## Cricetulus griseus Nusap1 Nucleolar and spindle-associated protein 1

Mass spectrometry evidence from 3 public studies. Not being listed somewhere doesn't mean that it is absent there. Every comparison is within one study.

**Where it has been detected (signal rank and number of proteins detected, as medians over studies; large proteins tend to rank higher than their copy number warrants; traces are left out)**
- CHO-K1GS cells | no. 1100 of 4700 (1 study)
- CHO-K1 cells | no. 2500 of 4400 (3 studies, 2100 to 2900)

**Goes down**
- stationary phase (168 h) vs exponential growth phase (96 h), in non-antibody-producing CHO-K1GS cells grown in shake-flask culture: quantified only in Exponential (n=4)